ATP8A1, Phospholipid-transporting ATPase IA in Homo sapiens [Q9Y2Q0]

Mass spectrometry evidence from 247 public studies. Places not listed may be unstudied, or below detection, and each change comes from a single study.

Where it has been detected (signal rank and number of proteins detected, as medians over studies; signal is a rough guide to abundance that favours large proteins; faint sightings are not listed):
  iPSC-derived dopaminergic neurons — no. 180 of 8800 (1 study)
  CA1 region of hippocampus — no. 230 of 5300 (1 study)
  perirhinal cortex — no. 260 of 4900 (1 study)
  iPSC-derived cortical neurons — no. 300 of 4600 (1 study)
  entorhinal cortex — no. 320 of 4800 (1 study)
  premotor cortex — no. 310 of 3700 (1 study)
  prefrontal cortex — no. 430 of 5000 (2 studies, 340 to 520)
  substantia nigra — no. 360 of 3200 (4 studies, 86 to 740)
  retinal pigment epithelium — no. 580 of 7100 (1 study)
  temporal cortex — no. 540 of 4800 (2 studies, 460 to 620)
  iPSC-derived retinal pigment epithelium — no. 700 of 7600 (1 study)
  temporal lobe — no. 540 of 3800 (1 study)
  hippocampus — no. 580 of 4100 (4 studies, 250 to 710)
  blood neutrophils — no. 560 of 3900 (8 studies, middle half 500 to 900)
  platelets — no. 520 of 3300 (6 studies, 350 to 1000)
  cerebral cortex — no. 680 of 5500 (5 studies, 460 to 1000)
  occipital artery — no. 630 of 4200 (1 study)
  neutrophils — no. 540 of 3100 (4 studies, 390 to 1300)
  pancreatic islets — no. 730 of 5200 (2 studies, 690 to 780)
  pheochromocytoma cells — no. 700 of 3600 (1 study)
  induced neurons — no. 900 of 5900 (5 studies, 510 to 2100)
  meninges — no. 590 of 2400 (1 study)
  amygdala — no. 520 of 1700 (1 study)
  cerebral thrombus — no. 290 of 530 (1 study)
  dentate gyrus — no. 910 of 4900 (1 study)
  parietal cortex — no. 800 of 3700 (1 study)
  brain — no. 930 of 4700 (5 studies, 520 to 1700)
  thrombus — no. 510 of 1200 (1 study)
  iPSC-derived neurons — no. 1300 of 6900 (5 studies, 580 to 4500)
  white matter — no. 930 of 3600 (3 studies, 650 to 1600)
  temporal artery — no. 1000 of 4200 (1 study)
  blood platelets — no. 730 of 1900 (3 studies, 550 to 820)
  frontal cortex — no. 1100 of 3900 (4 studies, 320 to 2000)
  low-density neutrophils — no. 990 of 3200 (1 study)
  D283 Med cells — no. 1700 of 9600 (1 study)
  sputum — no. 900 of 2600 (1 study)
  occipital cortex — no. 1100 of 3800 (1 study)
  pancreatic neuroendocrine neoplasm — no. 1500 of 7000 (1 study)
  cerebellum — no. 1100 of 3700 (5 studies, 740 to 1500)
  iPSC-derived midbrain progenitor cells — no. 1600 of 6700 (1 study)
  LS180 cells — no. 2100 of 11000 (1 study)
  motor cortex — no. 1100 of 3000 (1 study)
  VCaP cells — no. 1900 of 7100 (1 study)
  cortical organoids — no. 1600 of 4900 (3 studies, 920 to 2200)
  cerebellar cortex — no. 920 of 1500 (1 study)
  pelvis — no. 1800 of 5400 (1 study)
  olfactory bulb — no. 1500 of 3300 (1 study)
  iPSC-derived neuronal cells — no. 2200 of 7600 (1 study)
  sperm — no. 1800 of 5000 (4 studies, 490 to 3400)
  peripheral blood mononuclear cells — no. 2000 of 6100 (4 studies, 680 to 3300)
  iPSC-derived neural cells — no. 2400 of 8300 (1 study)
  vertebra — no. 2000 of 5700 (1 study)
  adrenal medulla — no. 1300 of 2400 (1 study)
  brainstem — no. 1700 of 4000 (1 study)
  NALM-6 cells — no. 2400 of 8100 (1 study)
  middle temporal gyrus — no. 1500 of 3200 (1 study)
  blood — no. 1600 of 3400 (1 study)
  craniopharyngioma — no. 1700 of 3600 (1 study)
  dorsolateral prefrontal cortex — no. 1500 of 2800 (1 study)
  prostate — no. 2000 of 4700 (2 studies, 1600 to 2400)
  paraganglioma — no. 1700 of 3500 (1 study)
  COR-L24 cells — no. 2800 of 8500 (1 study)
  liver — no. 2600 of 7000 (2 studies, 2000 to 3100)
  renal proximal tubular epithelial cells — no. 2500 of 6400 (1 study)
  renal proximal tubular epithelial cells (Homo sapiens with BK polyomavirus) — no. 2500 of 6400 (1 study)
  melanoma — no. 2700 of 7300 (1 study)
  22Rv1 cells — no. 2800 of 7300 (1 study)
  iPSC-derived cardioids — no. 2200 of 4600 (1 study)
  vertebra bone marrow — no. 2400 of 5400 (1 study)
  NB1 cells — no. 3000 of 8300 (2 studies, 660 to 5400)
  skull — no. 2400 of 5100 (1 study)
  sensorimotor cortex — no. 1900 of 3200 (1 study)
  medulloblastoma tumor — no. 3200 of 8300 (1 study)
  KCNR cells — no. 3300 of 8700 (1 study)
  TT cells — no. 3300 of 8100 (1 study)
  pelvis bone marrow — no. 2700 of 5500 (1 study)
  UPMD2 cells — no. 2100 of 3200 (1 study)
  colon — no. 2500 of 4600 (2 studies, 2000 to 3000)
  iPSC-derived midbrain dopaminergic neurons — no. 3100 of 6800 (2 studies, 1400 to 4800)
  glioblastoma tumor — no. 2100 of 3100 (1 study)
  MM.1S cells — no. 3300 of 7600 (2 studies, 2400 to 4200)
  AML cells — no. 3000 of 6000 (1 study)
  skeletal muscle — no. 2600 of 4400 (4 studies, 1800 to 2800)
  monocyte-derived macrophages — no. 2900 of 5700 (1 study)
  thyroid gland — no. 2500 of 4000 (1 study)
  peripheral blood AML blasts — no. 3000 of 5500 (1 study)
  RC-K8 cells — no. 3600 of 7800 (1 study)
  Ramos cells — no. 3300 of 6700 (2 studies, 2500 to 4200)
  MDA-MB-231 cells — no. 4000 of 9400 (1 study)
  cerebral organoids — no. 3500 of 7200 (4 studies, 2800 to 4300)
  Mast97 cells — no. 3900 of 8700 (1 study)
  medulloblastoma — no. 3700 of 7700 (2 studies, 3100 to 4200)
  SH-SY5Y cells — no. 3600 of 7500 (9 studies, middle half 3200 to 4300)
  HMy2.C1R cells — no. 3700 of 7700 (1 study)
  MKL-1 cells (Homo sapiens with Merkel cell polyomavirus) — no. 2700 of 3900 (1 study)
  NCI-H660 cells — no. 4200 of 9500 (1 study)
  transplanted colon organoids — no. 3600 of 6700 (1 study)
  Merkel cell carcinoma xenograft tumor (Homo sapiens with Mus musculus) — no. 4500 of 11000 (1 study)
  SEM cells — no. 4000 of 8100 (1 study)
  MAST109 cells — no. 4100 of 8700 (1 study)
  induced pluripotent stem cells — no. 3900 of 8000 (3 studies, 3100 to 4700)
  left ventricle — no. 3700 of 6700 (2 studies, 3000 to 4400)
  adrenal gland — no. 3700 of 6900 (2 studies, 3300 to 4200)
  colon goblet cells — no. 3700 of 6800 (1 study)
  right atrium — no. 3300 of 5200 (1 study)
  stem cell-derived islets — no. 3100 of 4700 (1 study)
  cardiac endothelial cells — no. 4200 of 8400 (1 study)
  1321N1 cells — no. 4800 of 11000 (1 study)
  colorectal adenoma — no. 3300 of 5200 (2 studies, 3300 to 3400)
  exocrine pancreas — no. 3800 of 6700 (1 study)
  KBM-7 cells — no. 4100 of 7500 (1 study)
  Caco-2 cells — no. 3400 of 5200 (1 study)
  kidney — no. 3800 of 6400 (1 study)
  myocardium — no. 3700 of 6000 (1 study)
  colon organoids — no. 3600 of 5400 (2 studies, 2300 to 4800)
  telencephalic organoids — no. 3800 of 5900 (1 study)
  Kasumi-1 cells — no. 3500 of 5200 (2 studies, 3100 to 4000)
  colorectal tumor — no. 4400 of 8000 (2 studies, 3900 to 5000)
  peripheral blood leukemia cells — no. 3700 of 5600 (2 studies, 3600 to 3800)
  valve interstitial cells — no. 4400 of 7600 (1 study)
  blood outgrowth endothelial cells — no. 4600 of 8300 (1 study)
  neurons — no. 3900 of 5800 (1 study)
  glioblastoma — no. 4700 of 8300 (2 studies, 3100 to 6300)
  liver endothelial cells — no. 4700 of 8400 (1 study)
  iPSC-derived macrophages — no. 4900 of 9100 (1 study)
  TEX cells — no. 4300 of 6800 (1 study)
  HAP1 cells — no. 4800 of 8300 (2 studies, 4000 to 5700)
  hippocampal graft (Homo sapiens with Mus musculus) — no. 4600 of 7600 (1 study)
  germinal vesicle oocytes — no. 4100 of 6000 (1 study)
  patient-derived tumoroids — no. 4300 of 6600 (1 study)
  lung endothelial cells — no. 5000 of 8500 (1 study)
  HUVEC — no. 5000 of 8500 (1 study)
  MEL202 R625G-DEG cells — no. 4800 of 7900 (1 study)
  BE(2)-C cells — no. 4700 of 7400 (1 study)
  hESC-derived organoids — no. 4600 of 7200 (1 study)
  CD4+ T cells — no. 4900 of 7700 (1 study)
  kidney endothelial cells — no. 5100 of 8500 (1 study)
  aortic endothelial cells — no. 5200 of 8600 (1 study)
  mobilized peripheral blood CD34+ cells — no. 5100 of 8300 (1 study)
  HEK293 cells — no. 5300 of 8900 (5 studies, 4000 to 6300)
  KM12C cells — no. 4700 of 6800 (1 study)
  leukemic stem/progenitor cells — no. 5100 of 7800 (1 study)
  brain endothelial cells — no. 5500 of 8500 (1 study)
  HEK293 Flp-In cells — no. 5500 of 8400 (1 study)
  OCI-Ly1 cells — no. 5400 of 7900 (1 study)
  K562 cells — no. 5500 of 8100 (1 study)
  MDA-MB-468 cells — no. 6800 of 11000 (1 study)
  SK-MEL-28 cells — no. 6900 of 11000 (1 study)

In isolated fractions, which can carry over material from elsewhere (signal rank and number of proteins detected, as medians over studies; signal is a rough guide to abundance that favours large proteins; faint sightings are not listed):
  iPSC-derived motor neurons, synaptosomes — no. 55 of 3300 (1 study)
  cerebral cortex, synaptoneurosomes — no. 180 of 5400 (1 study)
  substantia nigra, synaptosomes — no. 100 of 1100 (1 study)
  hippocampus, extracellular vesicles — no. 100 of 870 (1 study)
  brain, extracellular vesicles — no. 200 of 2400 (2 studies, 190 to 200)
  brain white matter, myelin — no. 280 of 4600 (1 study)
  caudate nucleus, extracellular vesicles — no. 130 of 840 (1 study)
  retinal pigment epithelium, mitochondria-enriched fraction — no. 310 of 4100 (1 study)
  prefrontal cortex, extracellular vesicles — no. 140 of 820 (1 study)
  middle frontal gyrus, membranes — no. 230 of 1700 (1 study)
  angular gyrus, Sarkosyl-soluble fraction — no. 360 of 4000 (1 study)
  prefrontal cortex, small extracellular vesicles — no. 150 of 510 (1 study)
  white matter, extracellular vesicles — no. 390 of 3500 (1 study)
  REH cells, cell surface — no. 320 of 2300 (1 study)
  SEM cells, cell surface — no. 330 of 2400 (1 study)
  substantia nigra pars compacta, neuromelanin granules — no. 230 of 1200 (1 study)
  BEL-1 cells, cell surface — no. 360 of 2300 (1 study)
  LAPC-4 cells, extracellular vesicles — no. 590 of 5600 (1 study)
  NGP cells, plasma membrane — no. 580 of 5500 (1 study)
  B-ALL cell lines, cell surface — no. 220 of 750 (1 study)
  angular gyrus, sarkosyl-insoluble fraction — no. 750 of 7500 (1 study)
  blood plasma, extracellular vesicles — no. 480 of 2700 (2 studies, 350 to 610)
  TOM-1 cells, cell surface — no. 450 of 2300 (1 study)
  cerebral cortex, sarkosyl-insoluble fraction — no. 420 of 1800 (1 study)
  brain, sarkosyl-insoluble fraction — no. 490 of 2500 (1 study)
  neuroblastoma xenograft, plasma membrane — no. 650 of 4300 (1 study)
  spinal cord, synaptoneurosomes — no. 760 of 5500 (1 study)
  SUP-B15 cells, cell surface — no. 500 of 2300 (1 study)
  metastatic melanoma tissue, extracellular vesicles — no. 870 of 6000 (1 study)
  seminal plasma, extracellular vesicles — no. 560 of 2200 (1 study)
  P493-6 cells, membranes — no. 670 of 2700 (1 study)
  KOPN-8 cells, cell surface — no. 620 of 2100 (1 study)
  SK-N-BE(2)-C cells, plasma membrane — no. 990 of 4900 (1 study)
  HEK293T cells, lysosomes — no. 730 of 2600 (1 study)
  IMR-5 cells, plasma membrane — no. 1000 of 4500 (1 study)
  NBL-S cells, plasma membrane — no. 1200 of 4800 (1 study)
  hippocampus, RIPA buffer extract — no. 1200 of 4200 (1 study)
  retina, RIPA buffer extract — no. 1300 of 4600 (1 study)

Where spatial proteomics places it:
  Golgi apparatus, including endosome and lysosome — HCC827 cells, MCF7 cells, NCI-H322 cells

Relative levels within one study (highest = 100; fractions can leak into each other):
  SK-BR-3 cells 100, MCF7 cells 33, LCC2 cells 32, HCC70 cells 31, down to BT-549 cells 21
  HCC1419 cells 100, CAL-51 cells 75, T47D cells 55, HCC1143 cells 41, down to SUM149PT cells 29
  Kupffer cells 100
  REH cells cell surface 100, SEM cells cell surface 83, BEL-1 cells cell surface 70, TOM-1 cells cell surface 69, down to RS4;11 cells cell surface 4
  Kasumi-9 cells 100, COG-LL-394h cells 94, MN-60 cells 87, LC4-1 cells 78, down to Jurkat cells 16
  COR-L24 cells 100, TT cells 73
  fractions of MDA-MB-231 cells: large extracellular vesicles 100, motile vesicles 91, blebbisomes 50, small extracellular vesicles 22

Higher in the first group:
  term vs second trimester gestation — extracellular vesicles isolated from human amniotic fluid — 1.6-fold (n=6)
  day 70 vs day 0 of differentiation — human cerebral organoids derived from stem cells — 1.6-fold (n=4)
  day 120 vs day 0 of differentiation — human cerebral organoids derived from stem cells — 1.7-fold (n=4)
  cortical organoids (IDMA medium) vs undifferentiated iPSCs — 10-week cortical organoids differentiated from human induced pluripotent stem cells vs human induced pluripotent stem cells (UCLiOO017-A-1 line) — 72-fold (n=3)
  cortical organoids (BrainPhys medium) vs undifferentiated iPSCs — 10-week cortical organoids differentiated from human induced pluripotent stem cells vs human induced pluripotent stem cells (UCLiOO017-A-1 line) — 55-fold (n=3)
  14 days of differentiation (PBS) vs undifferentiated — human neural stem cells differentiated in culture for 14 days vs human neural stem cells in culture — 5.1-fold (n=3)
  5 µM FRB44 vs untreated — patient-derived GNS166 glioma stem cells cultured as adherent neural stem cell cultures — 1.7-fold (n=4)
  5 µM FRB56 vs untreated — patient-derived GNS166 glioma stem cells cultured as adherent neural stem cell cultures — 1.9-fold (n=4)
  testosterone, follistatin and myokine cocktail combined vs untreated — human embryonic stem cell-derived skeletal muscle myotubes (GENEA016 line) differentiated in culture — 2.8-fold (n=3)
  follistatin vs untreated — human embryonic stem cell-derived skeletal muscle myotubes (GENEA016 line) differentiated in culture — 2.7-fold (n=3)
  Ngn2-induced neurons (18 days) vs hiPSCs — human hiPSC-derived Ngn2-induced neurons vs human hiPSCs — 15-fold (n=2)
  day 2 vs day 0 of neuronal differentiation — H9 human embryonic stem cells differentiating into induced neurons by NGN2 induction — 1.7-fold (n=2)
  day 4 vs day 0 of neuronal differentiation — H9 human embryonic stem cells differentiating into induced neurons by NGN2 induction — 3.7-fold (n=2)
  day 6 vs day 0 of neuronal differentiation — H9 human embryonic stem cells differentiating into induced neurons by NGN2 induction — 6-fold (n=2)
  day 8 vs day 0 of neuronal differentiation — H9 human embryonic stem cells differentiating into induced neurons by NGN2 induction — 7.6-fold (n=2); this study has 3 more such comparisons
  9 days of differentiation vs undifferentiated iPSCs — human iPSC-derived NGN2-induced glial-free excitatory neurons (igNeurons) differentiated from iPSCs — 22-fold (n=3)
  day 40 neurons vs undifferentiated iPSCs — human iPSC-derived NGN2-induced glial-free excitatory neurons (igNeurons) differentiated from iPSCs — 23-fold (n=3)
  day 7 of neuronal induction vs undifferentiated iPSCs — human iPSC-derived cells carrying doxycycline-inducible NGN2, cultured feeder-free — 16-fold (n=3)
  day 14 of neuronal induction vs undifferentiated iPSCs — human iPSC-derived cells carrying doxycycline-inducible NGN2, cultured feeder-free — 29-fold (n=3)
  day 3 of neuronal differentiation vs undifferentiated iPSCs — human KOLF2.1J iPSCs differentiated into neurons in culture — 4.8-fold (n=5)
  day 7 of neuronal differentiation vs undifferentiated iPSCs — human KOLF2.1J iPSCs differentiated into neurons in culture — 29-fold (n=5)
  day 10 of neuronal differentiation vs undifferentiated iPSCs — human KOLF2.1J iPSCs differentiated into neurons in culture — 36-fold (n=5)
  day 14 of neuronal differentiation vs undifferentiated iPSCs — human KOLF2.1J iPSCs differentiated into neurons in culture — 46-fold (n=5); this study has 2 more such comparisons
  day 5 vs day 0 of doxycycline-induced NGN3 differentiation — human NGN3-inducible iPSC-derived neurons (NGN3m line) differentiated in culture — quantified only in Day 5 (n=3)
  day 5 vs day 3 of doxycycline-induced NGN3 differentiation — human NGN3-inducible iPSC-derived neurons (NGN3m line) differentiated in culture — 4.3-fold (n=3)
  day 15 of differentiation vs day 0, wild type — human LUHMES cells differentiated towards neurons in culture — 11-fold (n=3)
  ALKAL2 with lorlatinib vs ALKAL2 alone, 24 h — human NB1 neuroblastoma cells — 1.4-fold (n=2)
  EZH2 inhibitor vs DMSO — human OCI-Ly8 diffuse large B cell lymphoma cells — 1.9-fold (n=4)
  DOT1L inhibitor plus EZH2 inhibitor vs DMSO — human OCI-Ly8 diffuse large B cell lymphoma cells — 1.6-fold (n=4)
  doxycycline-induced CDS2 knockout vs DMSO vehicle — human OMM2.5 uveal melanoma cells expressing Cas9 with a doxycycline-inducible CDS2 sgRNA — 1.7-fold (n=3)
  differentiated vs undifferentiated, wild type — human SH-SY5Y neuroblastoma cells — 2.3-fold (n=3)
  retinoic acid in 10% FBS for 6 days vs undifferentiated — human SH-SY5Y neuroblastoma cells — 1.8-fold (n=3)
  retinoic acid then retinoic acid plus TPA in 10% FBS for 6 days vs undifferentiated — human SH-SY5Y neuroblastoma cells — 1.6-fold (n=3)
  retinoic acid in 3% FBS for 6 days vs undifferentiated — human SH-SY5Y neuroblastoma cells — 2-fold (n=3)
  day 90 vs day 60 — intact dorsal forebrain-enriched telencephalic organoids grown from human H9 embryonic stem cells — 1.4-fold (n=3)
  reconditioning with whole blood vs decellularized — tissue-engineered human veins — 2.1-fold (n=15)

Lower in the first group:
  adrenocortical tumour vs normal adrenal tissue — adrenal gland tissue from children — 1.7-fold (n=32)
  EBV infection (4 days) vs uninfected — primary B cells isolated from human peripheral blood and cultured — 1.9-fold (n=3)
  colon tumour vs non-tumour mucosa — extracellular vesicles isolated from the interstitium of human colon tissue — 1.6-fold (n=10)
  YRDC knockdown vs control knockdown, both in high threonine medium — human GSC456 glioblastoma stem cells — 2.3-fold (n=4)
  MARCHF6 knockout vs non-targeting control — human HEK293T cells — 1.4-fold (n=3)
  iPSC-derived endothelial cells (day 21) vs undifferentiated iPSCs — human iPSC-derived endothelial cells vs human induced pluripotent stem cells — 2.8-fold (n=3)
  day 17 of differentiation vs day 0 — human induced pluripotent stem cells differentiated into keratinocytes in culture — 2-fold (n=5)
  hepatocellular carcinoma vs intrahepatic cholangiocarcinoma on normal liver — fresh-frozen tumour tissue from patients with liver or bile duct cancers — 15-fold (n=6)
  lung tumor vs normal tumor-adjacent tissue — lung tissue of non-small cell lung cancer patients — 1.9-fold (n=25)
  squamous cell carcinoma vs adenocarcinoma — early-stage non-small cell lung cancer tumours — 1.5-fold (n=32)
  large cell carcinoma vs adenocarcinoma — early-stage non-small cell lung cancer tumours — 1.4-fold (n=22)
  12 h after enzymatic dissociation vs undissociated monolayer — human induced pluripotent stem cell-derived retinal pigment epithelium monolayers — 1.4-fold (n=3)
  48 h after enzymatic dissociation vs undissociated monolayer — human induced pluripotent stem cell-derived retinal pigment epithelium monolayers — 1.9-fold (n=3)
  primary ciliary dyskinesia vs cystic fibrosis before therapy — sputum of adults and adolescents — 1.8-fold (n=29)
  TBXT-inhibiting DARPin D4 vs control DARPin E3_5, both with IGFBP3 knockout — human UM-Chor1 chordoma cells expressing Cas9 — 2-fold (n=3)
  1 nM R1881 for 28 h vs DMSO — human VCaP prostate cancer cells after 2 days in hormone-deprived medium — 1.5-fold (n=3)

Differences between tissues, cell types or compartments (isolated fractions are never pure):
  late vs early endosomes, infected without amphotericin B — Homo sapiens A549 cells — 4.2-fold higher (n=3)
  density fraction 4 (endo-lysosomal-enriched EVs) vs fraction 1 (plasma membrane-enriched EVs) — extracellular vesicles isolated by density gradient from postmortem brain tissue of individuals with Alzheimer's disease — 1.6-fold higher (n=8)
  membrane/organelle fraction vs cytosol, resting cells — Homo sapiens CD4+ T cells — 2.1-fold higher (n=3)
  isolated cerebral vessels vs bulk cortical tissue — cortical brain tissue of healthy adult humans — 4.3-fold lower (n=4)
  HUVECs vs iPSCs — Homo sapiens — quantified only in iPSC (n=3)
  MoVes vs small EVs — extracellular vesicles from human MDA-MB-231 breast cancer cells — 4.1-fold higher (n=3)
  islets vs exocrine tissue, non-pregnant — Homo sapiens — 8.1-fold higher (n=6)
  large EVs vs small EVs, both from non-demented controls — Homo sapiens prefrontal cortex — 3.7-fold lower (n=3, technical repeats)
  white matter vs cortex in control brain — laser-microdissected formalin-fixed post-mortem human brain tissue — 6.7-fold lower (n=3)

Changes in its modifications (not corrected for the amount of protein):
  K922 ubiquitylation (GlyGly on lysine) (Q9Y2Q0): atrial fibrillation vs sinus rhythm — left atrial appendage tissue of patients undergoing cardiac valve surgery — 1.5-fold higher (n=3)
  S1102 phosphorylation (Q9Y2Q0): CRP-XL (10 µg/ml, 5 min) vs resting — washed blood platelets from healthy adult volunteers — 4.7-fold higher (n=5)
  S1126 phosphorylation (Q9Y2Q0): CRP-XL (10 µg/ml, 5 min) vs resting — washed blood platelets from healthy adult volunteers — 1.3-fold higher (n=5)
  S25 phosphorylation (Q9Y2Q0): CRP-XL (10 µg/ml, 5 min) vs resting — washed blood platelets from healthy adult volunteers — 1.3-fold lower (n=5)
  S25 and/or S29 phosphorylation (Q9Y2Q0): doxycycline-induced KRAS G12D vs vehicle — human iPSC-derived alveolar epithelial type 2 cells carrying doxycycline-inducible KRAS G12D — 1.4-fold higher (n=4)
  S29 phosphorylation (Q9Y2Q0): MRTX1257 (72 h) vs DMSO — human NCI-H358 lung cancer cells — 2.2-fold higher (n=4)
  S29 phosphorylation (Q9Y2Q0): 4 days vs 0 min of differentiation — human pluripotent stem cells differentiating into cerebral organoids — 1.6-fold higher (n=4)
  S29 phosphorylation (Q9Y2Q0): 8 days vs 0 min of differentiation — human pluripotent stem cells differentiating into cerebral organoids — 1.6-fold higher (n=4)
  S29 phosphorylation (Q9Y2Q0): ionizing irradiation vs untreated, urea lysis — human U2OS osteosarcoma cells — 2.8-fold lower (n=3)
  T28 phosphorylation (Q9Y2Q0): 4 days vs 0 min of differentiation — human pluripotent stem cells differentiating into cerebral organoids — 2-fold higher (n=4)
  T28 phosphorylation (Q9Y2Q0): 8 days vs 0 min of differentiation — human pluripotent stem cells differentiating into cerebral organoids — 1.8-fold higher (n=4)
  Y1135 phosphorylation (Q9Y2Q0): 10% serum (10 min) vs untreated — human ML-1 cells — 9.2-fold higher (n=4)
  Y1135 phosphorylation (Q9Y2Q0): additional 10% serum (10 min) vs untreated — human SU-DHL-4 cells — 21-fold higher (n=4)
  Y501 phosphotyrosine (Q9Y2Q0): ETC-159 (56 h) vs vehicle — orthotopic xenograft tumours of human HPAF-II pancreatic cancer cells in NSG mice — quantified only in vehicle (n=5)